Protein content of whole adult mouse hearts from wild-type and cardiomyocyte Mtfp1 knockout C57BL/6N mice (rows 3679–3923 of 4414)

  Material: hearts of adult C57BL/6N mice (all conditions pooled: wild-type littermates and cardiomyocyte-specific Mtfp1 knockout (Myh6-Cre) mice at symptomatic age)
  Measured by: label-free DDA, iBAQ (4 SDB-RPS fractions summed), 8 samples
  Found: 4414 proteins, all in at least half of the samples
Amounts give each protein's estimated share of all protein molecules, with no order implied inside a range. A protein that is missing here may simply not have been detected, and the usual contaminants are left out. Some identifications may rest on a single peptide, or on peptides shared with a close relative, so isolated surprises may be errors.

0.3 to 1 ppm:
  ATP-dependent translocase ABCB1 (Abcb1a/Abcb1b)
  Multidrug resistance-associated protein 1 (Abcc1)
  ATP-binding cassette sub-family C member 3 (Abcc3)
  Long-chain-fatty-acid--CoA ligase 4 (Acsl4)
  Actin, alpha skeletal muscle (Acta1)
  ADP-dependent glucokinase (Adpgk)
  Aftiphilin (Aftph)
  Arf-GAP with GTPase, ANK repeat and PH domain-containing protein 3 (Agap3)
  Expressed sequence AI182371 (AI182371)
  Axin interactor, dorsalization-associated protein (Aida)
  Retinal dehydrogenase 2 (Aldh1a2)
  N-acetylglucosamine-6-phosphate deacetylase (Amdhd2)
  Mineralization regulator ANKH (Ankh)
  Ankyrin repeat domain-containing protein 40 (Ankrd40)
  Anoctamin-10 (Ano10)
  Apolipoprotein B-100 (Apob)
  DCC-interacting protein 13-beta (Appl2)
  Rho GTPase-activating protein 17 (Arhgap17)
  Rho GTPase-activating protein 18 (Arhgap18)
  Rho GTPase-activating protein 26 (Arhgap26)
  Rho guanine nucleotide exchange factor 1 (Arhgef1)
  Rho guanine nucleotide exchange factor 10-like protein (Arhgef10l)
  Rho guanine nucleotide exchange factor 2 (Arhgef2)
  Armadillo repeat-containing protein 8 (Armc8)
  Armadillo-like helical domain-containing protein 3 (Armh3)
  Splicing regulator ARVCF (Arvcf)
  Autophagy-related protein 9A (Atg9a)
  Endoplasmic reticulum transmembrane helix translocase (Atp13a1)
  ATP synthase subunit C lysine N-methyltransferase (Atpsckmt)
  Cell death regulator Aven (Aven)
  Beta-1,3-glucosyltransferase (B3glct)
  Pre-mRNA-splicing factor SPF27 (Bcas2)
  BCAS3 microtubule associated cell migration factor (Bcas3)
  Bridging integrator 2 (Bin2)
  Bridge-like lipid transfer protein family member 1 (Bltp1)
  BLOC-1-related complex subunit 6 (Borcs6)
  Complement C1s-1 subcomponent (C1s1)
  Calcium/calmodulin-dependent protein kinase type II subunit beta (Camk2b)
  Caskin-2 (Caskin2)
  Cell cycle progression protein 1 (Ccpg1)
  Vacuolar fusion protein CCZ1 homolog (Ccz1)
  CD44 antigen (Cd44)
  CD5 antigen-like (Cd5l)
  H-2 class II histocompatibility antigen gamma chain (Cd74)
  Codanin-1 (Cdan1)
  Cyclin-dependent kinase 4 inhibitor C (Cdkn2c)
  Cell adhesion molecule CEACAM1 (Ceacam1/Ceacam2)
  Carboxylic ester hydrolase (Ces1b)
  Complement factor H-related 2 (Cfhr2)
  Cap-specific mRNA (nucleoside-2'-O-)-methyltransferase 1 (Cmtr1)
  CCR4-NOT transcription complex subunit 10 (Cnot10)
  Conserved oligomeric Golgi complex subunit 3 (Cog3)
  Conserved oligomeric Golgi complex subunit 5 (Cog5)
  Conserved oligomeric Golgi complex subunit 6 (Cog6)
  Collagen, type VI, alpha 3 (Col6a3)
  Cleavage and polyadenylation specificity factor subunit 7 (Cpsf7)
  Cleavage stimulation factor subunit 2 (Cstf2)
  Cytochrome P450 20A1 (Cyp20a1)
  Cytochrome P450 2B10 (Cyp2b10)
  D-2-hydroxyglutarate dehydrogenase, mitochondrial (D2hgdh)
  Disheveled-associated activator of morphogenesis 1 (Daam1)
  Drebrin (Dbn1)
  DDB1- and CUL4-associated factor 6 (Dcaf6)
  dCTP pyrophosphatase 1 (Dctpp1)
  D-aspartate oxidase (Ddo)
  DnaJ homolog subfamily B member 6 (Dnajb6)
  DnaJ heat shock protein family (Hsp40) member C13 (Dnajc13)
  DnaJ homolog subfamily C member 4 (Dnajc4)
  Ephrin-B1 (Efnb1)
  116 kDa U5 small nuclear ribonucleoprotein component (Eftud2)
  Eukaryotic translation initiation factor 4 gamma 3 (Eif4g3)
  EARP and GARP complex-interacting protein 1 (Eipr1)
  ELMO domain-containing protein 2 (Elmod2)
  Elongator complex protein 1 (Elp1)
  Elongator complex protein 4 (Elp4)
  Glutamyl aminopeptidase (Enpep)
  Endoplasmic reticulum lectin 1 (Erlec1)
  Steroid hormone receptor ERR1 (Esrra)
  Exocyst complex component 1 (Exoc1)
  Exocyst complex component 5 (Exoc5)
  Exosome complex exonuclease RRP42 (Exosc7)
  F-BAR domain only protein 2 (Fcho2)
  Protein fem-1 homolog A-A (Fem1aa/Fem1al)
  Peptidyl-prolyl cis-trans isomerase FKBP10 (Fkbp10)
  FK506-binding protein 15 (Fkbp15)
  Protein flightless-1 homolog (Flii)
  Flavin-containing monooxygenase 5 (Fmo5)
  Alpha-ketoglutarate-dependent dioxygenase FTO (Fto)
  RNA-binding protein FXR2 (Fxr2)
  Guanylate binding protein 11 (Gbp11)
  Glial fibrillary acidic protein (Gfap)
  G kinase-anchoring protein 1 (Gkap1)
  Golgi-associated plant pathogenesis-related protein 1 (Glipr2)
  N-acetylglucosamine-6-sulfatase (Gns)
  Glypican-4 (Gpc4)
  General transcription factor IIF subunit 2 (Gtf2f2)
  H-2 class II histocompatibility antigen, A beta chain (H2-Ab1)
  Histone H3.3 (H3-3a/H3-5/H3c1)
  Intracellular hyaluronan-binding protein 4 (Habp4)
  HEAT repeat-containing protein 3 (Heatr3)
  HECT domain E3 ubiquitin protein ligase 4 (Hectd4)
  Hepatocyte growth factor activator serine protease (Hgfac)
  Huntingtin-interacting protein 1 (Hip1)
  Hemicentin-2 (Hmcn2)
  Non-histone chromosomal protein HMG-17 (Hmgn2)
  Heterogeneous nuclear ribonucleoproteins C1/C2 (Hnrnpc)
  Protein Hook homolog 1 (Hook1)
  Neuron-specific calcium-binding protein hippocalcin (Hpca/Ncald)
  Heat shock 70 kDa protein 14 (Hspa14)
  Huntingtin (Htt)
  Interferon-activable protein 204 (Ifi204)
  Interferon-induced 35 kDa protein homolog (Ifi35)
  Interleukin enhancer-binding factor 3 (Ilf3)
  Type II inositol 3,4-bisphosphate 4-phosphatase (Inpp4b)
  Importin-11 (Ipo11)
  Interleukin-1 receptor-associated kinase 1 (Irak1)
  Integrin beta-3 (Itgb3)
  Integrin beta-5 (Itgb5)
  3-ketodihydrosphingosine reductase (Kdsr)
  Kinesin-like protein KIF1B (Kif1b)
  KICSTOR complex protein kaptin (Kptn)
  Lysosomal-associated transmembrane protein 4A (Laptm4a)
  La-related protein 7 (Larp7)
  LEM domain-containing protein 2 (Lemd2)
  LETM1 domain-containing protein 1 (Letmd1)
  Lethal(2) giant larvae protein homolog 1 (Llgl1)
  Lipase maturation factor 2 (Lmf2)
  Lon protease homolog 2, peroxisomal (Lonp2)
  Lymphatic vessel endothelial hyaluronic acid receptor 1 (Lyve1)
  Mitochondrial assembly of ribosomal large subunit protein 1 (Malsu1)
  Ensconsin (Map7)
  Acyl-coenzyme A thioesterase MBLAC2 (Mblac2)
  Misshapen-like kinase 1 (Mink1)
  Motile sperm domain-containing protein 2 (Mospd2)
  Metastasis-associated protein MTA2 (Mta2)
  Microtubule cross-linking factor 2 (Mtcl2)
  Mitochondrial ribosome-associated GTPase 2 (Mtg2)
  Protein NDRG3 (Ndrg3)
  Ribosome quality control complex subunit NEMF (Nemf)
  60S ribosomal export protein NMD3 (Nmd3)
  Protein N-terminal glutamine amidohydrolase (Ntaq1)
  Uridine diphosphate glucose pyrophosphatase NUDT14 (Nudt14)
  Nuclear mitotic apparatus protein 1 (Numa1)
  OTU domain-containing protein 7B (Otud7b)
  Poly(rC)-binding protein 4 (Pcbp4)
  Protocadherin 1 (Pcdh1)
  cGMP-dependent 3',5'-cyclic phosphodiesterase (Pde2a)
  3',5'-cyclic-AMP phosphodiesterase 4A (Pde4a)
  3-phosphoinositide-dependent protein kinase 1 (Pdpk1)
  Sister chromatid cohesion protein PDS5 homolog B (Pds5b)
  Peroxisomal membrane protein PEX13 (Pex13)
  CDP-diacylglycerol--glycerol-3-phosphate 3-phosphatidyltransferase, mitochondrial (Pgs1)
  GPI-anchor transamidase (Pigk)
  GPI-anchor transamidase component PIGU (Pigu)
  Phosphoinositide 3-kinase regulatory subunit 4 (Pik3r4)
  Putative phospholipase B-like 2 (Plbd2)
  1-phosphatidylinositol 4,5-bisphosphate phosphodiesterase beta-3 (Plcb3)
  1-phosphatidylinositol 4,5-bisphosphate phosphodiesterase gamma-1 (Plcg1)
  Pleckstrin (Plek)
  Pleckstrin homology domain-containing family A member 2 (Plekha2)
  Pleckstrin homology domain-containing family M member 2 (Plekhm2)
  Pleckstrin homology domain-containing family O member 2 (Plekho2)
  Multifunctional procollagen lysine hydroxylase and glycosyltransferase LH3 (Plod3)
  Phospholipid scramblase 3 (Plscr3)
  Plexin domain-containing protein 2 (Plxdc2)
  Patatin-like phospholipase domain-containing protein 2 (Pnpla2)
  Protein O-glucosyltransferase 2 (Poglut2)
  Ppfia1 protein (Ppfia1)
  Protein phosphatase 1 regulatory subunit 12A (Ppp1r12a)
  Nuclear inhibitor of protein phosphatase 1 (Ppp1r8)
  Serine/threonine-protein phosphatase 2A 55 kDa regulatory subunit B delta isoform (Ppp2r2d)
  Serine/threonine-protein phosphatase 2A regulatory subunit B'' subunit delta (Ppp2r3d)
  Serine/threonine-protein phosphatase 2B catalytic subunit beta isoform (Ppp3cb)
  Serine/threonine-protein phosphatase 4 catalytic subunit (Ppp4c)
  Serine/threonine-protein phosphatase 6 regulatory subunit 2 (Ppp6r2)
  Lysosomal thioesterase PPT2 (Ppt2)
  Papillary Renal Cell carcinoma (Translocation-associated) (Prcc)
  U4/U6 small nuclear ribonucleoprotein Prp31 (Prpf31)
  PSME3-interacting protein (Psme3ip1)
  Polypyrimidine tract-binding protein 3 (Ptbp3)
  Tyrosine-protein phosphatase non-receptor type 23 (Ptpn23)
  Securin (Pttg1)
  Protein C3orf33 homolog (Q8BN57)
  Rab GTPase-activating protein 1-like (Rabgap1l)
  mRNA export factor (Rae1)
  Rap1 GTPase-activating protein 2 (Rap1gap2)
  Ras GTPase-activating protein 1 (Rasa1)
  RNA-binding protein 12 (Rbm12)
  RING finger and CHY zinc finger domain-containing protein 1 (Rchy1)
  Rieske domain-containing protein (Rfesd)
  Antiviral innate immune response receptor RIG-I (Rigi)
  RAB7A-interacting MON1-CCZ1 complex subunit 1 (Rimoc1)
  Replication protein A 70 kDa DNA-binding subunit (Rpa1)
  Ras-related GTP-binding protein D (Rragd)
  Sodium channel regulatory subunit beta-4 (Scn4b)
  Sodium channel protein type 5 subunit alpha (Scn5a)
  SEC14-like protein 2 (Sec14l2)
  Protein transport protein Sec61 subunit alpha isoform 2 (Sec61a2)
  Septin-6 (Septin6)
  R86 (Serpinb9b)
  Splicing factor 3B subunit 3 (Sf3b3)
  Sideroflexin-1 (Sfxn1)
  Leucine-rich repeat protein SHOC-2 (Shoc2)
  Nucleotide exchange factor SIL1 (Sil1)
  Tyrosine-protein phosphatase non-receptor type substrate 1 (Sirpa)
  Solute carrier family 12 member 4 (Slc12a4)
  Schlafen family member 5 (Slfn5)
  Mothers against decapentaplegic homolog 4 (Smad4)
  Guanine nucleotide exchange protein SMCR8 (Smcr8)
  Smoothelin (Smtn)
  Clathrin coat assembly protein AP180 (Snap91)
  Sorting nexin-18 (Snx18)
  Sorting nexin-4 (Snx4)
  Vinexin (Sorbs3)
  Signal transducer and activator of transcription 5A (Stat5a)
  Serine/threonine-protein kinase 38-like (Stk38l)
  Supervillin (Svil)
  Synapsin-2 (Syn2)
  RISC-loading complex subunit TARBP2 (Tarbp2)
  TBC1 domain family member 15 (Tbc1d15)
  Transforming growth factor-beta-induced protein ig-h3 (Tgfbi)
  Thyroid hormone receptor-associated protein 3 (Thrap3)
  Tight junction-associated protein 1 (Tjap1)
  Transmembrane protein 135 (Tmem135)
  EKC/KEOPS complex subunit Tp53rkb (Tp53rkb)
  EKC/KEOPS complex subunit Tprkb (Tprkb)
  Trafficking protein particle complex subunit 11 (Trappc11)
  Trafficking protein particle complex 8 (Trappc8)
  Tripartite motif-containing protein 29 (Trim29)
  E3 ubiquitin-protein ligase TRIM32 (Trim32)
  E3 ubiquitin-protein ligase TRIP12 (Trip12)
  Alpha-taxilin (Txlna)
  Upstream-binding protein 1 (Ubp1)
  E3 ubiquitin-protein ligase UBR3 (Ubr3)
  Ubiquitin carboxyl-terminal hydrolase 24 (Usp24)
  Ubiquitin carboxyl-terminal hydrolase 30 (Usp30)
  Vacuolar protein sorting-associated protein 18 homolog (Vps18)
  Vacuolar protein sorting-associated protein 33B (Vps33b)
  WASH complex subunit 2 (Washc2)
  WASH complex subunit 4 (Washc4)
  WD repeat, SAM and U-box domain-containing protein 1 (Wdsub1)
  YTH domain-containing family protein 2 (Ythdf2)
  Zinc finger protein 330 (Znf330)
  Zinc finger protein 354C (Znf354c)
  Zinc-regulated GTPase metalloprotein activator 1 (Zng1)